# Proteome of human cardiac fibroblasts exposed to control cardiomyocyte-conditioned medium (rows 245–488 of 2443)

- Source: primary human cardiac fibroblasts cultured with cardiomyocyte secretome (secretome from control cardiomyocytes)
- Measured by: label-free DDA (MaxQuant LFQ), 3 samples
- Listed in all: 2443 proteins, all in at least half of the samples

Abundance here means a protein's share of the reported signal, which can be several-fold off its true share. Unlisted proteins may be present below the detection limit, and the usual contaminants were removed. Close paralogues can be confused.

245. EMILIN1: 630 ppm
246. CAPZA1: 630 ppm
247. ARPC1A: 620 ppm
248. PCBP1: 620 ppm
249. FKBP1A: 620 ppm
250. KPNB1: 610 ppm
251. TUBB8: 610 ppm
252. COL1A2: 610 ppm
253. ATP1A1: 610 ppm
254. HADHB: 610 ppm
255. XRCC6: 600 ppm
256. XRCC5: 600 ppm
257. ZYX: 600 ppm
258. IARS1: 600 ppm
259. RPL18: 600 ppm
260. YWHAB: 600 ppm
261. CALU: 590 ppm
262. RPL6: 590 ppm
263. RPS6: 590 ppm
264. NAP1L1: 590 ppm
265. MDH1: 590 ppm
266. UGGT1: 580 ppm
267. RPL10: 580 ppm
268. RPL22: 570 ppm
269. GSTO1: 570 ppm
270. HNRNPL: 570 ppm
271. RPL12: 570 ppm
272. DHX9: 570 ppm
273. HNRNPH1: 560 ppm
274. AHNAK2: 560 ppm
275. CORO1C: 550 ppm
276. SEPTIN11: 550 ppm
277. TUFM: 550 ppm
278. ILF3: 550 ppm
279. AP2B1: 540 ppm
280. P4HA1: 540 ppm
281. ACTR1A: 540 ppm
282. PDCD6IP: 530 ppm
283. KTN1: 530 ppm
284. ARCN1: 530 ppm
285. YWHAE: 530 ppm
286. COL6A2: 530 ppm
287. IDH1: 520 ppm
288. STIP1: 520 ppm
289. PHB1: 520 ppm
290. RPS14: 520 ppm
291. SPARC: 520 ppm
292. CTNNA1: 520 ppm
293. CRIP2: 520 ppm
294. LASP1: 520 ppm
295. LGALS3: 510 ppm
296. H1-4: 510 ppm
297. RPL8: 510 ppm
298. ASPH: 510 ppm
299. EIF3A: 500 ppm
300. SEC22B: 500 ppm
301. FAM114A1: 500 ppm
302. SEPTIN7: 500 ppm
303. ALDOC: 500 ppm
304. PPP2R1A: 500 ppm
305. ALDH18A1: 490 ppm
306. RAB6A/RAB6B: 490 ppm
307. CTTN: 490 ppm
308. RPL23: 490 ppm
309. ITGA2: 490 ppm
310. SHMT2: 490 ppm
311. RPS18: 490 ppm
312. ANXA4: 480 ppm
313. SFPQ: 480 ppm
314. SEPTIN9: 480 ppm
315. POSTN: 480 ppm
316. RPL23A: 480 ppm
317. PCYOX1: 480 ppm
318. PDLIM5: 480 ppm
319. CNN3: 470 ppm
320. KIF5B: 470 ppm
321. NNMT: 470 ppm
322. GNB1: 470 ppm
323. RPS19: 460 ppm
324. TMED10: 460 ppm
325. CAPN1: 460 ppm
326. GFPT1: 460 ppm
327. NPEPPS: 460 ppm
328. EHD2: 450 ppm
329. AP2A1: 450 ppm
330. COL8A1: 450 ppm
331. CS: 450 ppm
332. AHCY: 450 ppm
333. WARS1: 450 ppm
334. HMGB1: 450 ppm
335. RPS24: 450 ppm
336. RPS20: 450 ppm
337. SOD1: 450 ppm
338. AKR1C3: 450 ppm
339. ATIC: 450 ppm
340. PSMA7: 450 ppm
341. PSMD1: 450 ppm
342. RPL27A: 450 ppm
343. RPL24: 440 ppm
344. MYO1C: 440 ppm
345. CAPZA2: 440 ppm
346. PSMD11: 440 ppm
347. FAP: 440 ppm
348. ATP2A2: 430 ppm
349. ILF2: 430 ppm
350. RPS11: 430 ppm
351. PHB2: 430 ppm
352. ITGAV: 430 ppm
353. TPM3: 430 ppm
354. EHD1: 430 ppm
355. MYL6: 430 ppm
356. RAB7A: 430 ppm
357. RPL14: 420 ppm
358. DBN1: 420 ppm
359. EEF1B2: 420 ppm
360. RPS25: 420 ppm
361. YBX1: 420 ppm
362. DDX39B: 420 ppm
363. RTCB: 410 ppm
364. DDX17: 410 ppm
365. EIF4G1: 410 ppm
366. RHOA: 410 ppm
367. TPT1: 410 ppm
368. COLGALT1: 410 ppm
369. HNRNPF: 410 ppm
370. RPL38: 410 ppm
371. RPL13A/RPL13AP3: 410 ppm
372. SARS1: 410 ppm
373. SERPINB6: 410 ppm
374. PDLIM1: 410 ppm
375. TUBA1B: 410 ppm
376. CD44: 400 ppm
377. HSD17B4: 400 ppm
378. HSPE1: 400 ppm
379. PSMD3: 400 ppm
380. PSMD2: 400 ppm
381. P4HA2: 390 ppm
382. RPL21: 390 ppm
383. SH3BGRL3: 390 ppm
384. PGD: 390 ppm
385. RARS1: 390 ppm
386. CAND1: 390 ppm
387. RPS21: 390 ppm
388. PRDX2: 390 ppm
389. TUBA1C: 390 ppm
390. ATP5PO: 380 ppm
391. MYDGF: 380 ppm
392. CBR1: 380 ppm
393. ACADVL: 380 ppm
394. P3H1: 380 ppm
395. PSMA1: 380 ppm
396. EIF2S3/EIF2S3B: 380 ppm
397. TXNRD1: 380 ppm
398. AARS1: 380 ppm
399. RPS10/RPS10P5: 370 ppm
400. UGP2: 370 ppm
401. PRMT1: 370 ppm
402. PSMA2: 370 ppm
403. NARS1: 370 ppm
404. CSTB: 370 ppm
405. PSMA6: 370 ppm
406. ESYT1: 370 ppm
407. TRIM28: 360 ppm
408. PSMC4: 360 ppm
409. PHGDH: 360 ppm
410. RAB2A: 360 ppm
411. TXN: 360 ppm
412. GNS: 360 ppm
413. RPL11: 360 ppm
414. IGF2BP3: 360 ppm
415. LRPPRC: 350 ppm
416. NONO: 350 ppm
417. ACO1: 350 ppm
418. LAP3: 350 ppm
419. USO1: 350 ppm
420. EIF2S1: 350 ppm
421. H1-5: 350 ppm
422. RAP1B/RAP1BL: 350 ppm
423. ERO1A: 350 ppm
424. ALCAM: 350 ppm
425. GCN1: 350 ppm
426. ATL3: 350 ppm
427. TMEM43: 350 ppm
428. PSMC6: 340 ppm
429. RPL30: 340 ppm
430. HDGF: 340 ppm
431. CAV1: 330 ppm
432. RALA: 330 ppm
433. PSMC2: 330 ppm
434. PSMC5: 330 ppm
435. MACROH2A1: 330 ppm
436. ILK: 330 ppm
437. MATR3: 330 ppm
438. PPA1: 330 ppm
439. SLC3A2: 330 ppm
440. LAMP1: 330 ppm
441. SSR4: 330 ppm
442. EPHX1: 330 ppm
443. SLC25A5: 330 ppm
444. VARS1: 330 ppm
445. GBE1: 330 ppm
446. LMAN2: 330 ppm
447. PSMA5: 320 ppm
448. DDB1: 320 ppm
449. TPP1: 320 ppm
450. YWHAG: 320 ppm
451. LMNB2: 320 ppm
452. PSMD6: 320 ppm
453. FHL2: 320 ppm
454. AKR1C2: 320 ppm
455. EZR: 320 ppm
456. ATP6V1A: 320 ppm
457. PSAT1: 320 ppm
458. RAC1: 320 ppm
459. GOT2: 320 ppm
460. MYH14: 320 ppm
461. RPS5: 310 ppm
462. LTA4H: 310 ppm
463. NNT: 310 ppm
464. S100A11: 310 ppm
465. HEXB: 310 ppm
466. PCBP2: 310 ppm
467. DSTN: 310 ppm
468. BSG: 310 ppm
469. LARS1: 310 ppm
470. MOGS: 310 ppm
471. RAB5C: 310 ppm
472. RAB11B/RAB11A: 310 ppm
473. DARS1: 310 ppm
474. ADH5: 300 ppm
475. USP5: 300 ppm
476. TPM1: 300 ppm
477. YARS1: 300 ppm
478. RPL18A: 300 ppm
479. DCTN1: 300 ppm
480. SAR1A: 300 ppm
481. S100A10: 300 ppm
482. PNP: 300 ppm
483. EPB41L2: 300 ppm
484. LAMC1: 300 ppm
485. ESD: 300 ppm
486. RPL36: 300 ppm
487. ALDH1A1: 290 ppm
488. PPP1CA: 290 ppm